**KPNA5 Importin subunit alpha-6, Homo sapiens**

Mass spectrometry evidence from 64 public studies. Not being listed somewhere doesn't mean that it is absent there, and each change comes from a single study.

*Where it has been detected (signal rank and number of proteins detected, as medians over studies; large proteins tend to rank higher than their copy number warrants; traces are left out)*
  trophectoderm-like cells  #1500 of 8600 (1 study)
  BT-474 cells  #1600 of 8000 (2 studies, 1100 to 2100)
  lymphoma cell lines  #1700 of 9100 (1 study)
  ACH-3P cells  #940 of 2600 (1 study)
  testis  #1400 of 5700 (1 study)
  MCF7-TR cells  #1200 of 3100 (1 study)
  sperm  #1700 of 6300 (2 studies, 960 to 2400)
  Flp-In T-REx 293 cells  #2000 of 8300 (1 study)
  medulloblastoma  #1900 of 7200 (1 study)
  Panc-1 cells  #1900 of 7000 (2 studies, 1100 to 2600)
  HFFF2 cells  #1900 of 6700 (1 study)
  Purkinje cells  #1400 of 3400 (1 study)
  SiHa cells  #900 of 1400 (1 study)
  HT-29 cells  #2400 of 9400 (2 studies, 2200 to 2600)
  BE(2)-C cells  #2600 of 7400 (1 study)
  leukemic stem/progenitor cells  #2800 of 7800 (1 study)
  HEK293 cells  #2800 of 7400 (8 studies, middle half 1300 to 3900)
  iPSC-derived macrophages  #3100 of 9100 (1 study)
  HFFF2 cells (Homo sapiens with Human betaherpesvirus 5)  #2700 of 6800 (1 study)
  SEM cells  #3100 of 8100 (1 study)
  SH-SY5Y cells  #3300 of 8600 (4 studies, 2400 to 5800)
  mobilized peripheral blood CD34+ cells  #3300 of 8300 (1 study)
  KCNR cells  #3500 of 8700 (1 study)
  MAST109 cells  #3600 of 8700 (1 study)
  Mast97 cells  #3600 of 8700 (1 study)
  H1299 cells  #3600 of 7500 (2 studies, 2400 to 4900)
  HEK293 Flp-In cells  #4100 of 8400 (1 study)
  MIA PaCa-2 cells  #3200 of 5300 (2 studies, 980 to 5500)
  Huh1 cells  #3400 of 5900 (2 studies, 2200 to 4700)
  iPSC-derived dopaminergic neurons  #4900 of 8800 (1 study)
  iPSC-derived neurons  #4700 of 7600 (2 studies, 4000 to 5300)
  fibroblasts  #4400 of 6800 (1 study)
  Flp-In 293 cells  #4800 of 7700 (1 study)
  K029A cells  #4500 of 6600 (1 study)
  PSN1 cells  #5200 of 8900 (1 study)
  fibroblasts (Homo sapiens with Human betaherpesvirus 5)  #4600 of 6900 (1 study)
  prefrontal cortex  #5400 of 8500 (1 study)
  induced neurons  #5300 of 7600 (1 study)
  Merkel cell carcinoma xenograft tumor (Homo sapiens with Mus musculus)  #6300 of 11000 (1 study)
  iPSC-derived cardiomyocytes  #7600 of 11000 (1 study)

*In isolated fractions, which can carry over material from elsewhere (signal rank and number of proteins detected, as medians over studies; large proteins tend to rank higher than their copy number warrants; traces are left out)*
  NCCIT cells, membranes  #920 of 3400 (1 study)
  HEK293T cells, microsomes  #1900 of 6400 (1 study)

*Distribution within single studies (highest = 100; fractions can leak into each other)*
  P12-ICHIKAWA cells 100, MOLT-3 cells 85, COG-LL-332h cells 81, TANOUE cells 77, down to Kasumi-10 cells 23
  HLF cells 100, HLE cells 99, SNU-182 cells 78, SNU-387 cells 69, down to Huh7 cells 41

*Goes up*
  adrenocortical tumour vs normal adrenal tissue, in adrenal gland tissue from children: 1.8× (n=32)
  14 days of differentiation (PBS) vs undifferentiated, in human neural stem cells differentiated in culture for 14 days vs human neural stem cells in culture: 1.8× (n=3)
  MLN4924 (2 µM, 24 h) vs DMSO, in human HEK293T cells: 3.6× (n=3)
  chronic heat stress 39 °C for 4 days vs 37 °C, wild type, in human HEK293T cells: 1.9× (n=3)
  abasic-modified miR-34a vs negative control siRNA, in human HEK293T cells: 1.4× (n=5)
  day 7 of neuronal induction vs undifferentiated iPSCs, in human iPSC-derived cells carrying doxycycline-inducible NGN2, cultured feeder-free: 12× (n=3)
  day 14 of neuronal induction vs undifferentiated iPSCs, in human iPSC-derived cells carrying doxycycline-inducible NGN2, cultured feeder-free: 13× (n=3)
  day 7 of neuronal differentiation vs undifferentiated iPSCs, in human KOLF2.1J iPSCs differentiated into neurons in culture: 4× (n=5)
  day 10 of neuronal differentiation vs undifferentiated iPSCs, in human KOLF2.1J iPSCs differentiated into neurons in culture: 4.1× (n=5)
  day 14 of neuronal differentiation vs undifferentiated iPSCs, in human KOLF2.1J iPSCs differentiated into neurons in culture: 4.6× (n=5)
  day 21 of neuronal differentiation vs undifferentiated iPSCs, in human KOLF2.1J iPSCs differentiated into neurons in culture: 3.9× (n=5)
  day 28 of neuronal differentiation vs undifferentiated iPSCs, in human KOLF2.1J iPSCs differentiated into neurons in culture: 4.3× (n=5)
  day 5 vs day 0 of doxycycline-induced NGN3 differentiation, in human NGN3-inducible iPSC-derived neurons (NGN3m line) differentiated in culture: quantified only in Day 5 (n=3)
  day 5 vs day 3 of doxycycline-induced NGN3 differentiation, in human NGN3-inducible iPSC-derived neurons (NGN3m line) differentiated in culture: 1.8× (n=3)
  erdafitinib-resistant vs parental, in human JMSU1 bladder cancer cells: 2.7× (n=3)
  chronic BRAF-inhibitor resistant vs parental, both DMSO-treated, in human K029A melanoma cells: 1.5× (n=3)
  ATP6V1E1 knockdown vs non-targeting control, in lysosomes isolated by Lyso-IP from human K562 CRISPRi cells (total lysosomal extract): 1.4× (n=3)
  rosiglitazone vs DMSO (8 days), in in vitro differentiated human SGBS adipocytes: 1.7× (n=3)
  10 µM TBBPS vs DMSO (8 days), in in vitro differentiated human SGBS adipocytes: 1.7× (n=4)
  10 µM TCBPS vs DMSO (8 days), in in vitro differentiated human SGBS adipocytes: 1.9× (n=4)
  TBXT-inhibiting DARPin D4 vs control DARPin E3_5, both with non-targeting sgRNA, in human UM-Chor1 chordoma cells expressing Cas9: 2× (n=3)

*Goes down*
  doxycycline-induced SPG7 E409Q vs uninduced (DMSO), in human HEK cells with inducible His-tagged SPG7: 1.6× (n=5)
  DMAC1 knockout vs wild type, in human HEK293T cells: quantified only in wild type (n=3)
  NDUFAF4 knockout vs wild type, in human HEK293T cells: 1.5× (n=3)
  NDUFB10 knockout vs wild type, in human HEK293T cells: quantified only in wild type (n=3)
  TIMMDC1 knockout vs wild type, in human HEK293T cells: 2.1× (n=3)
  ATP5PD knockout vs wild type, in human HEK293T cells: 1.6× (n=3)
  10 µM TBBPA vs DMSO (8 days), in in vitro differentiated human SGBS adipocytes: 1.7× (n=4)

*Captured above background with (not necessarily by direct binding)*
  H1.2 pull-down vs empty beads, in Strep-Tactin pull-downs from human HEK293T cell lysate: quantified only in H1.2 (n=3)
  FLAG-Nup50 (aa 1-120) pull-down vs empty vector, in anti-FLAG pull-downs from human HEK293T cells: quantified only in FLAG-Nup50 1-120 (n=3)

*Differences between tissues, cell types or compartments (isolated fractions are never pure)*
  HLE cells vs PH5CH hepatocytes, in Homo sapiens: 1.9× higher (n=3)